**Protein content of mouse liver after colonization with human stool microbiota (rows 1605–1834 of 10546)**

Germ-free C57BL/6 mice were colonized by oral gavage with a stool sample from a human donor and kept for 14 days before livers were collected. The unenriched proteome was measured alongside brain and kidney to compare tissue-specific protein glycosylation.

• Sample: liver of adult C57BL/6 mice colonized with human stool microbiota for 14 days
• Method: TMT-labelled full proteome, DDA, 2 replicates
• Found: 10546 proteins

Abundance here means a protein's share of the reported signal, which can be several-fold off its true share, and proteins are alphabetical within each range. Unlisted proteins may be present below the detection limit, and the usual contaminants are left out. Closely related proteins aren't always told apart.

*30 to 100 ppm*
gene	protein name
Aarsd1	Alanyl-tRNA editing protein Aarsd1
Abcb1a	ATP-dependent translocase ABCB1
Abcb7	Iron-sulfur clusters transporter ABCB7, mitochondrial
Abcg4	ATP-binding cassette subfamily G member 4
Acnat1	Acyl-coenzyme A amino acid N-acyltransferase 1
Acsl6	Long-chain-fatty-acid--CoA ligase 6
Add2	Beta-adducin
Adsl	Adenylosuccinate lyase
Agpat2	1-acyl-sn-glycerol-3-phosphate acyltransferase beta
Agpat3	1-acyl-sn-glycerol-3-phosphate acyltransferase gamma
Ahctf1	Protein ELYS
Akr1c20	Akr1c20 protein
Akr1e2	1,5-anhydro-D-fructose reductase
Apmap	Adipocyte plasma membrane-associated protein
Arfgef1	Brefeldin A-inhibited guanine nucleotide-exchange protein 1
Arpc5l	Actin-related protein 2/3 complex subunit 5-like protein
Arsb	Arylsulfatase B
Ascc3	Activating signal cointegrator 1 complex subunit 3
Atp11a	Phospholipid-transporting ATPase IH
Atxn10	Ataxin-10
Atxn2l	Ataxin-2-like protein
Blvra	Biliverdin reductase A
Cacybp	Calcyclin-binding protein
Calu	Calumenin
Cask	Peripheral plasma membrane protein CASK
Cavin2	Caveolae-associated protein 2
Ccdc22	Coiled-coil domain-containing protein 22
Ccdc25	Coiled-coil domain-containing protein 25
Ccdc93	Coiled-coil domain-containing protein 93
Cdh2	Cadherin-2
Cdo1	Cysteine dioxygenase type 1
Cel	Bile salt-activated lipase
Chmp2a	Charged multivesicular body protein 2a
Chmp4b	Charged multivesicular body protein 4b
Cisd3	CDGSH iron-sulfur domain-containing protein 3, mitochondrial
Ckap4	Cytoskeleton-associated protein 4
Clasp2	CLIP-associating protein 2
Clpp	ATP-dependent Clp protease proteolytic subunit, mitochondrial
Cnpy2	Protein canopy homolog 2
Col1a2	Collagen alpha-2(I) chain
Cope	Coatomer subunit epsilon
Coro7	Coronin-7
Cpsf1	Cleavage and polyadenylation specificity factor subunit 1
Crat	Carnitine O-acetyltransferase
Creg1	Protein CREG1
Cryzl2	Quinone oxidoreductase-like protein 2
Ctsb	Cathepsin B
Cyfip1	Cytoplasmic FMR1-interacting protein 1
Daam1	Disheveled-associated activator of morphogenesis 1
Dcn	Decorin
Ddrgk1	DDRGK domain-containing protein 1
Des	Desmin
Dhcr7	7-dehydrocholesterol reductase
Dlg2	Disks large homolog 2
Dnajc7	DnaJ homolog subfamily C member 7
Dnajc8	DnaJ homolog subfamily C member 8
Dsg2	Desmoglein-2
Eftud2	116 kDa U5 small nuclear ribonucleoprotein component
Eif3d	Eukaryotic translation initiation factor 3 subunit D
Eif3e	Eukaryotic translation initiation factor 3 subunit E
Eif4g3	Eukaryotic translation initiation factor 4 gamma 3
Elavl1	ELAV-like protein 1
Eml4	Echinoderm microtubule-associated protein-like 4
Erc2	ERC protein 2
Esyt1	Extended synaptotagmin-1
Esyt2	Extended synaptotagmin-2
Exoc4	Exocyst complex component 4
Fabp5	Fatty acid-binding protein 5
Fahd1	Oxaloacetate tautomerase FAHD1, mitochondrial
Fahd2a	Oxaloacetate tautomerase Fahd2a, mitochondrial
Farp1	FERM, ARHGEF and pleckstrin domain-containing protein 1
Fkbp2	Peptidyl-prolyl cis-trans isomerase FKBP2
Flot1	Flotillin-1
Fndc3a	Fibronectin type-III domain-containing protein 3A
Fryl	FRY-like transcription coactivator
Fubp1	Far upstream element-binding protein 1
Fyco1	FYVE and coiled-coil domain-containing protein 1
Gfm2	Ribosome-releasing factor 2, mitochondrial
Gigyf2	GRB10-interacting GYF protein 2
Golga5	Golgin subfamily A member 5
Gorasp2	Golgi reassembly-stacking protein 2
Gps1	COP9 signalosome complex subunit 1
Gtf2i	General transcription factor II-I
H1-1	Histone H1.1
Hdhd3	Haloacid dehalogenase-like hydrolase domain-containing protein 3
Heatr5b	HEAT repeat-containing protein 5B
Hp	Haptoglobin
Hprt1	Hypoxanthine-guanine phosphoribosyltransferase
Igf2r	Cation-independent mannose-6-phosphate receptor
Inhca	Inhibitor of carbonic anhydrase
Itsn2	Intersectin-2
Kgd4	Alpha-ketoglutarate dehydrogenase component 4
Khdrbs1	KH domain-containing, RNA-binding, signal transduction-associated protein 1
Krt19	Keratin, type I cytoskeletal 19
Lamb1	Laminin subunit beta-1
Ldah	Lipid droplet-associated hydrolase
Lin7c	Protein lin-7 homolog C
Lman2	Vesicular integral-membrane protein VIP36
Lrrfip1	Leucine-rich repeat flightless-interacting protein 1
Man2b1	Lysosomal alpha-mannosidase
Map2k2	Dual specificity mitogen-activated protein kinase kinase 2
Map7	Ensconsin
Mat2a	S-adenosylmethionine synthase isoform type-2
Mbl2	Mannose-binding protein C
Mecp2	Methyl-CpG-binding protein 2
Metap2	Methionine aminopeptidase 2
Mfn2	Mitofusin-2
Mical3	[F-actin]-monooxygenase MICAL3
Mink1	Misshapen-like kinase 1
Mix23	Protein MIX23
Mlycd	Malonyl-CoA decarboxylase, mitochondrial
Mon2	Protein MON2 homolog
Mrc1	Macrophage mannose receptor 1
Mrpl11	Large ribosomal subunit protein uL11m
Mrpl12	Large ribosomal subunit protein bL12m
Mrps25	Small ribosomal subunit protein mS25
Mrps31	Small ribosomal subunit protein mS31
Mtch1	Mitochondrial carrier homolog 1
Mtcl3	Microtubule cross-linking factor 3
Mtnd5	NADH-ubiquinone oxidoreductase chain 5
Mup17	Major urinary protein 17
Myh4	Myosin-4
Myo5b	Unconventional myosin-Vb
Nags	N-acetylglutamate synthase, mitochondrial
Napa	Alpha-soluble NSF attachment protein
Ndrg1	Protein NDRG1
Ndufaf2	NADH dehydrogenase [ubiquinone] 1 alpha subcomplex assembly factor 2
Ndufb8	NADH dehydrogenase [ubiquinone] 1 beta subcomplex subunit 8, mitochondrial
Ndufs7	NADH dehydrogenase [ubiquinone] iron-sulfur protein 7, mitochondrial
Necap1	Adaptin ear-binding coat-associated protein 1
Nf1	Neurofibromin
Nipsnap3b	Protein NipSnap homolog 3B
Nop58	Nucleolar protein 58
Nqo1	NAD(P)H dehydrogenase [quinone] 1
Nrdc	Nardilysin
Nsun2	RNA cytosine C(5)-methyltransferase NSUN2
Nub1	NEDD8 ultimate buster 1
Nup155	Nuclear pore complex protein Nup155
Odr4	Protein odr-4 homolog
Ogt	UDP-N-acetylglucosamine--peptide N-acetylglucosaminyltransferase 110 kDa subunit
Os9	Protein OS-9
Osbpl1a	Oxysterol-binding protein-related protein 1
Oxnad1	Oxidoreductase NAD-binding domain-containing protein 1
Oxsm	3-oxoacyl-[acyl-carrier-protein] synthase, mitochondrial
Parva	Alpha-parvin
Pcdh1	Protocadherin 1
Pdlim1	PDZ and LIM domain protein 1
Pgp	Glycerol-3-phosphate phosphatase
Phpt1	14 kDa phosphohistidine phosphatase
Phyhipl	Phytanoyl-CoA hydroxylase-interacting protein-like
Pik3c3	Phosphatidylinositol 3-kinase catalytic subunit type 3
Plekha6	Pleckstrin homology domain-containing family A member 6
Pmpcb	Mitochondrial-processing peptidase subunit beta
Ppcs	Phosphopantothenate--cysteine ligase
Psip1	PC4 and SFRS1-interacting protein
Psmb5	Proteasome subunit beta type-5
Psmd5	26S proteasome non-ATPase regulatory subunit 5
Psmd7	26S proteasome non-ATPase regulatory subunit 7
Ptges2	Prostaglandin E synthase 2
Ptk2b	Protein-tyrosine kinase 2-beta
Ptma	Prothymosin alpha
Ptpn6	Tyrosine-protein phosphatase non-receptor type 6
Ptprd	Receptor-type tyrosine-protein phosphatase delta
Pxmp2	Peroxisomal membrane protein 2
Q91WE4	UPF0729 protein C18orf32 homolog
QNG1	Queuosine 5'-phosphate N-glycosylase/hydrolase
Rab2a	Ras-related protein Rab-2A
Rab35	Ras-related protein Rab-35
Rab3gap1	Rab3 GTPase-activating protein catalytic subunit
Rab6a	Ras-related protein Rab-6A
Rangap1	Ran GTPase-activating protein 1
Rbm47	RNA-binding protein 47
Rpl22	Large ribosomal subunit protein eL22
Rps12	Small ribosomal subunit protein eS12
Rps27	Small ribosomal subunit protein eS27
Rps27l	Small ribosomal subunit protein eS27-like
Rtn3	Reticulon-3
Rtn4	Reticulon-4
Rufy3	Protein RUFY3
Samd9l	Sterile alpha motif domain-containing protein 9-like
Sap18	Histone deacetylase complex subunit SAP18
Sbf1	Myotubularin-related protein 5
Scarb2	Lysosome membrane protein 2
Scrn3	Secernin-3
Scyl2	SCY1-like protein 2
Sh3bgrl2	SH3 domain-binding glutamic acid-rich-like protein 2
Skic2	Superkiller complex protein 2
Skic3	Superkiller complex protein 3
Slc16a1	Monocarboxylate transporter 1
Slc27a4	Long-chain fatty acid transport protein 4
Slc8a2	Sodium/calcium exchanger 2
Smarca5	SWI/SNF-related matrix-associated actin-dependent regulator of chromatin subfamily A member 5
Snw1	SNW domain-containing protein 1
Snx1	Sorting nexin-1
Snx3	Sorting nexin-3
Son	Protein SON
Sptbn4	Spectrin beta chain
Sri	Sorcin
Ssr2	Translocon-associated protein subunit beta
Stat3	Signal transducer and activator of transcription 3
Stat5b	Signal transducer and activator of transcription 5B
Stxbp3	Syntaxin-binding protein 3
Supt5h	Transcription elongation factor SPT5
Svil	Supervillin
Synpo	Synaptopodin
Taok1	Serine/threonine-protein kinase TAO1
Tbcel	Tubulin-specific chaperone cofactor E-like protein
Tcof1	Treacle protein
Tex2	Testis-expressed protein 2
Tgoln1	Trans-Golgi network integral membrane protein 1
Thbs1	Thrombospondin-1
Thrsp	Thyroid hormone-inducible hepatic protein
Timm50	Mitochondrial import inner membrane translocase subunit TIM50
Tm9sf2	Transmembrane 9 superfamily member 2
Tmed2	Transmembrane emp24 domain-containing protein 2
Tor1aip1	Torsin-1A-interacting protein 1
Trappc8	Trafficking protein particle complex 8
Uba2	SUMO-activating enzyme subunit 2
Ube3a	Ubiquitin-protein ligase E3A
Ube4a	Ubiquitin conjugation factor E4 A
Ufsp2	Ufm1-specific protease 2
Urad	2-oxo-4-hydroxy-4-carboxy-5-ureidoimidazoline decarboxylase
Vat1	Synaptic vesicle membrane protein VAT-1 homolog
Vcpip1	Deubiquitinating protein VCPIP1
Vps13a	Intermembrane lipid transfer protein VPS13A
Vps26b	Vacuolar protein sorting-associated protein 26B
Wars1	Tryptophan--tRNA ligase, cytoplasmic
Washc2	WASH complex subunit 2
Washc5	WASH complex subunit 5
Znf638	Zinc finger protein 638